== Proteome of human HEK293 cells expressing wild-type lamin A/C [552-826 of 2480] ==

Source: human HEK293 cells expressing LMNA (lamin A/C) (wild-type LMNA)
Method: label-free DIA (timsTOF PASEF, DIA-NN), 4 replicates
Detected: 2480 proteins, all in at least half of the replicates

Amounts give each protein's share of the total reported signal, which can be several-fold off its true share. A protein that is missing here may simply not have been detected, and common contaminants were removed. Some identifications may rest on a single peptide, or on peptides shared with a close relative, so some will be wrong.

Myosin-10 (MYH10): 0.034%; Endoplasmic reticulum resident protein 44 (ERP44): 0.034%; Histone H3.1 (H3C1/H3-3A/H3-4/…): 0.034%; Proliferation-associated protein 2G4 (PA2G4): 0.034%; Acyl carrier protein, mitochondrial (NDUFAB1): 0.034%; Microtubule-associated protein RP/EB family member 1 (MAPRE1): 0.034%; COP9 signalosome complex subunit 9 (COPS9): 0.034%; Talin-1 (TLN1): 0.034%; Programmed cell death 6-interacting protein (PDCD6IP): 0.034%; Peroxiredoxin-6 (PRDX6): 0.034%; Large ribosomal subunit protein uL6 (RPL9): 0.034%; Chloride intracellular channel protein 1 (CLIC1): 0.033%; Lipoma-preferred partner (LPP): 0.033%; DNA-directed RNA polymerases I and III subunit RPAC1 (POLR1C): 0.033%; Poly(rC)-binding protein 1 (PCBP1): 0.033%; CD99 antigen-like protein 2 (CD99L2): 0.033%; Splicing factor C9orf78 (C9orf78): 0.033%; Large ribosomal subunit protein eL15 (RPL15): 0.033%; BolA-like protein 3 (BOLA3): 0.033%; Ubiquitin-associated protein 2-like (UBAP2L): 0.033%; Neuroblast differentiation-associated protein AHNAK (AHNAK): 0.033%; Heterogeneous nuclear ribonucleoprotein L (HNRNPL): 0.033%; Polyadenylate-binding protein 1 (PABPC1): 0.033%; PHD finger protein 10 (PHF10): 0.033%; Protein phosphatase 1A (PPM1A): 0.033%; Dihydropyrimidinase-related protein 2 (DPYSL2): 0.032%; Acidic leucine-rich nuclear phosphoprotein 32 family member B (ANP32B): 0.032%.
AT-rich interactive domain-containing protein 4B (ARID4B): 0.032%; Tropomodulin-3 (TMOD3): 0.032%; CCR4-NOT transcription complex subunit 3 (CNOT3): 0.032%; Proteasome subunit alpha type-5 (PSMA5): 0.032%; Small ribosomal subunit protein uS8 (RPS15A): 0.032%; Iron-sulfur cluster assembly 2 homolog, mitochondrial (ISCA2): 0.032%; Malate dehydrogenase, cytoplasmic (MDH1): 0.032%; Histone deacetylase complex subunit SAP18 (SAP18): 0.032%; Uncharacterized protein C1orf198 (C1orf198): 0.032%; PAXIP1-associated glutamate-rich protein 1 (PAGR1): 0.031%; Phosphatidylethanolamine-binding protein 1 (PEBP1): 0.031%; T-complex protein 1 subunit epsilon (CCT5): 0.031%; Gamma-enolase (ENO2): 0.031%; Secretory carrier-associated membrane protein 2 (SCAMP2): 0.031%; Cold-inducible RNA-binding protein (CIRBP): 0.031%; Replication protein A 14 kDa subunit (RPA3): 0.031%; Optineurin (OPTN): 0.031%; T-complex protein 1 subunit alpha (TCP1): 0.031%; Ribosome-binding protein 1 (RRBP1): 0.031%; DnaJ homolog subfamily C member 9 (DNAJC9): 0.031%; Ubiquilin-2 (UBQLN2): 0.03%; Secretory carrier-associated membrane protein 3 (SCAMP3): 0.03%; Small ribosomal subunit protein eS4, X isoform (RPS4X): 0.03%; Epidermal growth factor receptor substrate 15-like 1 (EPS15L1): 0.03%; Ragulator complex protein LAMTOR1 (LAMTOR1): 0.03%; RNA polymerase II-associated factor 1 homolog (PAF1): 0.03%; Adenylate kinase isoenzyme 1 (AK1): 0.03%.
Mediator of RNA polymerase II transcription subunit 9 (MED9): 0.03%; NFU1 iron-sulfur cluster scaffold homolog, mitochondrial (NFU1): 0.03%; U6 snRNA-associated Sm-like protein LSm7 (LSM7): 0.03%; Barrier-to-autointegration factor (BANF1): 0.03%; Large ribosomal subunit protein eL21 (RPL21): 0.03%; Cytochrome c oxidase assembly factor 7 (COA7): 0.03%; Peptidyl-prolyl cis-trans isomerase NIMA-interacting 1 (PIN1): 0.03%; X-ray repair cross-complementing protein 6 (XRCC6): 0.03%; SAP30-binding protein (SAP30BP): 0.03%; Mediator of RNA polymerase II transcription subunit 21 (MED21): 0.03%; Protein NOXP20 (FAM114A1): 0.03%; Zinc finger CCHC domain-containing protein 8 (ZCCHC8): 0.03%; Pituitary tumor-transforming gene 1 protein-interacting protein (PTTG1IP): 0.03%; E3 ubiquitin-protein ligase HUWE1 (HUWE1): 0.029%; 26S proteasome non-ATPase regulatory subunit 9 (PSMD9): 0.029%; RILP-like protein 1 (RILPL1/RILPL2): 0.029%; Inhibitor of nuclear factor kappa-B kinase-interacting protein (IKBIP): 0.029%; Myosin regulatory light chain 2, atrial isoform (MYL7): 0.029%; Band 4.1-like protein 3 (EPB41L3): 0.029%; Zinc finger Y-chromosomal protein (ZFY/ZFX): 0.029%; Interleukin enhancer-binding factor 3 (ILF3): 0.029%; Ubiquitin-like protein NEDD8 (NEDD8): 0.029%; Eukaryotic translation initiation factor 6 (EIF6): 0.029%; Pseudouridylate synthase 7 homolog (PUS7): 0.029%; Condensin complex subunit 2 (NCAPH): 0.029%; NEDD8-conjugating enzyme Ubc12 (UBE2M): 0.029%; Protein SSXT (SS18): 0.029%.
Putative E3 ubiquitin-protein ligase UBR7 (UBR7): 0.029%; Coiled-coil-helix-coiled-coil-helix domain-containing protein 5 (CHCHD5): 0.029%; T-complex protein 1 subunit zeta (CCT6A): 0.029%; Small nuclear ribonucleoprotein-associated proteins B and B' (SNRPB/SNRPN): 0.029%; S-adenosylmethionine synthase isoform type-2 (MAT2A): 0.029%; Small ribosomal subunit protein uS10 (RPS20): 0.029%; DNA replication licensing factor MCM3 (MCM3): 0.029%; Adapter molecule crk (CRK): 0.029%; Clathrin interactor 1 (CLINT1): 0.028%; Protein FAM107B (FAM107B): 0.028%; Ubiquitin-conjugating enzyme E2 variant 1 (UBE2V1): 0.028%; Nucleolar RNA helicase 2 (DDX21): 0.028%; Rab GDP dissociation inhibitor beta (GDI2): 0.028%; Pericentriolar material 1 protein (PCM1): 0.028%; Cystatin-B (CSTB): 0.028%; Protein CASC3 (CASC3): 0.028%; Protein FAM133B (FAM133B/FAM133A): 0.028%; Insulin-like growth factor 2 mRNA-binding protein 1 (IGF2BP1): 0.028%; Filamin-B (FLNB): 0.028%; Talin-2 (TLN2): 0.028%; DnaJ homolog subfamily C member 8 (DNAJC8): 0.028%; Ubiquitin-conjugating enzyme E2 N (UBE2N): 0.028%; Syntaxin-7 (STX7): 0.028%; KH domain-containing, RNA-binding, signal transduction-associated protein 1 (KHDRBS1): 0.028%; Rab GDP dissociation inhibitor alpha (GDI1): 0.028%; Large ribosomal subunit protein eL6 (RPL6): 0.028%; 26S proteasome non-ATPase regulatory subunit 4 (PSMD4): 0.027%.
Laminin subunit gamma-1 (LAMC1): 0.027%; 26S proteasome regulatory subunit 6A (PSMC3): 0.027%; Glutathione synthetase (GSS): 0.027%; T-complex protein 1 subunit eta (CCT7): 0.027%; Lysosome-associated membrane glycoprotein 1 (LAMP1): 0.027%; Coiled-coil domain-containing protein 91 (CCDC91): 0.027%; SRSF protein kinase 2 (SRPK2): 0.027%; NHL repeat-containing protein 2 (NHLRC2): 0.027%; Transcription factor Jun (JUN): 0.027%; ATP-dependent 6-phosphofructokinase, liver type (PFKL): 0.027%; Transcriptional repressor CTCF (CTCF): 0.027%; Poly(rC)-binding protein 2 (PCBP2): 0.027%; STARD3 N-terminal-like protein (STARD3NL): 0.027%; Sorting nexin-3 (SNX3): 0.027%; Cytochrome b-c1 complex subunit 7 (UQCRB): 0.027%; T-complex protein 1 subunit delta (CCT4): 0.027%; Putative RNA-binding protein Luc7-like 1 (LUC7L): 0.027%; SRSF protein kinase 1 (SRPK1): 0.027%; Serpin H1 (SERPINH1): 0.027%; Far upstream element-binding protein 3 (FUBP3): 0.027%; Sorting nexin-2 (SNX2): 0.026%; Vacuolar protein sorting-associated protein VTA1 homolog (VTA1): 0.026%; U4/U6 small nuclear ribonucleoprotein Prp31 (PRPF31): 0.026%; Secernin-1 (SCRN1): 0.026%; Gem-associated protein 6 (GEMIN6): 0.026%; Amyloid-beta precursor protein (APP): 0.026%; Histone H2A.V (H2AZ2): 0.026%.
Peptidyl-prolyl cis-trans isomerase FKBP7 (FKBP7): 0.026%; High mobility group protein 20A (HMG20A): 0.026%; Moesin (MSN): 0.026%; Large ribosomal subunit protein eL8 (RPL7A): 0.026%; Heterochromatin protein 1-binding protein 3 (HP1BP3): 0.026%; BAG family molecular chaperone regulator 3 (BAG3): 0.026%; Splicing factor 3A subunit 1 (SF3A1): 0.026%; Alpha-adducin (ADD1): 0.026%; Nuclear distribution protein nudE homolog 1 (NDE1): 0.026%; Clathrin heavy chain 1 (CLTC): 0.026%; Charged multivesicular body protein 2b (CHMP2B): 0.026%; Histone H1.1 (H1-1): 0.025%; Heterogeneous nuclear ribonucleoprotein A0 (HNRNPA0): 0.025%; Peptidyl-prolyl cis-trans isomerase B (PPIB): 0.025%; Hypoxanthine-guanine phosphoribosyltransferase (HPRT1): 0.025%; Cysteine and glycine-rich protein 2 (CSRP2): 0.025%; Small ribosomal subunit protein eS6 (RPS6): 0.025%; Phenylalanine--tRNA ligase beta subunit (FARSB): 0.025%; ADP-sugar pyrophosphatase (NUDT5): 0.025%; Melanoma-associated antigen D2 (MAGED2): 0.025%; Zinc finger protein 787 (ZNF787): 0.025%; Cytochrome c oxidase subunit NDUFA4 (NDUFA4): 0.025%; TP53-binding protein 1 (TP53BP1): 0.025%; Alpha-taxilin (TXLNA): 0.024%; Cyclin-dependent kinase inhibitor 2A (CDKN2A): 0.024%; Golgin subfamily B member 1 (GOLGB1): 0.024%; Pre-mRNA-splicing regulator WTAP (WTAP): 0.024%.
Ferritin heavy chain (FTH1): 0.024%; Insulin receptor substrate 4 (IRS4): 0.024%; Ubiquilin-1 (UBQLN1): 0.024%; Staphylococcal nuclease domain-containing protein 1 (SND1): 0.024%; Small ribosomal subunit protein uS14 (RPS29): 0.024%; TIMELESS-interacting protein (TIPIN): 0.024%; Cytochrome b5 type B (CYB5B): 0.024%; Cofilin-2 (CFL2): 0.024%; Large ribosomal subunit protein eL34 (RPL34): 0.024%; S-phase kinase-associated protein 1 (SKP1): 0.024%; Protein max (MAX): 0.024%; Band 4.1-like protein 2 (EPB41L2): 0.024%; BPTF-associated chromatin complex component 1 (BACC1): 0.024%; HAUS augmin-like complex subunit 1 (HAUS1): 0.024%; Histone-lysine N-methyltransferase SETD7 (SETD7): 0.024%; BH3-interacting domain death agonist (BID): 0.024%; Protein transport protein Sec16A (SEC16A): 0.024%; DNA-directed RNA polymerase II subunit RPB4 (POLR2D): 0.024%; Thyroid hormone receptor-associated protein 3 (THRAP3): 0.024%; Methionine-R-sulfoxide reductase B2, mitochondrial (MSRB2): 0.024%; T-complex protein 1 subunit gamma (CCT3): 0.024%; F-actin-capping protein subunit beta (CAPZB): 0.024%; Integrin alpha-6 (ITGA6): 0.024%; GPALPP motifs-containing protein 1 (GPALPP1): 0.024%; Cytoplasmic dynein 1 heavy chain 1 (DYNC1H1): 0.024%; Protein Red (IK): 0.023%; U4/U6.U5 tri-snRNP-associated protein 1 (SART1): 0.023%.
Deoxyhypusine hydroxylase (DOHH): 0.023%; Neuronal cell adhesion molecule (NRCAM): 0.023%; Eukaryotic translation initiation factor 3 subunit F (EIF3F): 0.023%; G-rich sequence factor 1 (GRSF1): 0.023%; Small ribosomal subunit protein eS25 (RPS25): 0.023%; TATA element modulatory factor (TMF1): 0.023%; Transcription elongation factor A protein-like 5 (TCEAL5/TCEAL6/TCEAL3): 0.023%; E3 ubiquitin-protein ligase CHIP (STUB1): 0.023%; N(4)-(beta-N-acetylglucosaminyl)-L-asparaginase (AGA): 0.023%; Guanine nucleotide-binding protein G(i) subunit alpha-2 (GNAI2): 0.023%; Platelet-activating factor acetylhydrolase IB subunit alpha2 (PAFAH1B2): 0.023%; Scaffold attachment factor B2 (SAFB2): 0.023%; IQCJ-SCHIP1 readthrough transcript protein (IQCJ-SCHIP1/SCHIP1): 0.023%; Thyroid receptor-interacting protein 6 (TRIP6): 0.023%; Peptidyl-prolyl cis-trans isomerase FKBP4 (FKBP4): 0.023%; Stomatin-like protein 2, mitochondrial (STOML2): 0.023%; Gamma-soluble NSF attachment protein (NAPG): 0.023%; 14-3-3 protein eta (YWHAH): 0.023%; Nicastrin (NCSTN): 0.023%; Transaldolase (TALDO1): 0.023%; Translocon-associated protein subunit alpha (SSR1): 0.023%; V-type proton ATPase subunit G 1 (ATP6V1G1): 0.023%; Golgi reassembly-stacking protein 2 (GORASP2): 0.022%; Cytosolic Fe-S cluster assembly factor NUBP1 (NUBP1): 0.022%; MHC class I polypeptide-related sequence A (MICA): 0.022%; Prosaposin (PSAP): 0.022%; Small ubiquitin-related modifier 3 (SUMO3): 0.022%.
Shootin-1 (SHTN1): 0.022%; RNA-binding protein EWS (EWSR1): 0.022%; Large ribosomal subunit protein uL15 (RPL27A): 0.022%; Cytosolic iron-sulfur assembly component 2B (CIAO2B): 0.022%; Neurogenic locus notch homolog protein 2 (NOTCH2): 0.022%; Putative cytochrome b-c1 complex subunit Rieske-like protein 1 (UQCRFS1P1/UQCRFS1): 0.022%; Eukaryotic translation initiation factor 3 subunit C-like protein (EIF3CL/EIF3C): 0.022%; Peroxisomal biogenesis factor 19 (PEX19): 0.022%; Zinc finger protein 768 (ZNF768): 0.022%; Small ribosomal subunit protein uS17 (RPS11): 0.022%; Serine-threonine kinase receptor-associated protein (STRAP): 0.022%; NADH dehydrogenase [ubiquinone] flavoprotein 3, mitochondrial (NDUFV3): 0.022%; Ubiquitin-like modifier-activating enzyme 1 (UBA1): 0.022%; Eukaryotic translation initiation factor 4E-binding protein 1 (EIF4EBP1): 0.022%; Biogenesis of lysosome-related organelles complex 1 subunit 2 (BLOC1S2): 0.022%; Eukaryotic translation initiation factor 3 subunit A (EIF3A): 0.022%; BAG family molecular chaperone regulator 2 (BAG2): 0.022%; Cation-independent mannose-6-phosphate receptor (IGF2R): 0.022%; Ubiquitin-associated domain-containing protein 1 (UBAC1): 0.022%; Coxsackievirus and adenovirus receptor (CXADR): 0.022%; Copper transport protein ATOX1 (ATOX1): 0.022%; Calnexin (CANX): 0.021%; Electron transfer flavoprotein subunit beta (ETFB): 0.021%; Hepatoma-derived growth factor-related protein 3 (HDGFL3): 0.021%; Lysosomal cobalamin transport escort protein LMBD1 (LMBRD1): 0.021%; Eukaryotic translation initiation factor 3 subunit J (EIF3J): 0.021%; RuvB-like 1 (RUVBL1): 0.021%.
CAP-Gly domain-containing linker protein 1 (CLIP1): 0.021%; Peptidyl-prolyl cis-trans isomerase F, mitochondrial (PPIF): 0.021%; DNA polymerase epsilon subunit 3 (POLE3): 0.021%; RNA-splicing ligase RtcB homolog (RTCB): 0.021%; Nicotinamide phosphoribosyltransferase (NAMPT): 0.021%; Multidrug resistance-associated protein 1 (ABCC1): 0.021%; Vesicle-associated membrane protein 3 (VAMP3): 0.021%; Large ribosomal subunit protein eL28 (RPL28): 0.021%; Pinin (PNN): 0.021%; Histone H2B type 1-J (H2BC11/H2BC21): 0.021%; Protein LZIC (LZIC): 0.021%; Protein PAXX (PAXX): 0.021%; Protein preY, mitochondrial (PYURF): 0.021%; Sperm-associated antigen 7 (SPAG7): 0.021%; LIM domain and actin-binding protein 1 (LIMA1): 0.021%; RNA-binding protein 14 (RBM14): 0.021%; Glycine cleavage system H protein, mitochondrial (GCSH): 0.021%; N-alpha-acetyltransferase 38, NatC auxiliary subunit (NAA38): 0.021%; Proteasome activator complex subunit 1 (PSME1): 0.02%; Biogenesis of lysosome-related organelles complex 1 subunit 3 (BLOC1S3): 0.02%; U5 small nuclear ribonucleoprotein 200 kDa helicase (SNRNP200): 0.02%; CXXC motif containing zinc binding protein (CZIB): 0.02%; Apoptosis regulator BAX (BAX): 0.02%; Alpha-2-macroglobulin receptor-associated protein (LRPAP1): 0.02%; V-type proton ATPase subunit B, brain isoform (ATP6V1B2): 0.02%; RuvB-like 2 (RUVBL2): 0.02%; RNA guanine-N7 methyltransferase activating subunit (RAMAC): 0.02%.
Bifunctional purine biosynthesis protein ATIC (ATIC): 0.02%; Fatty acid synthase (FASN): 0.02%; 26S proteasome non-ATPase regulatory subunit 2 (PSMD2): 0.02%; RNA-binding protein 4B (RBM4B): 0.02%; Ras-related protein Rab-10 (RAB10): 0.02%.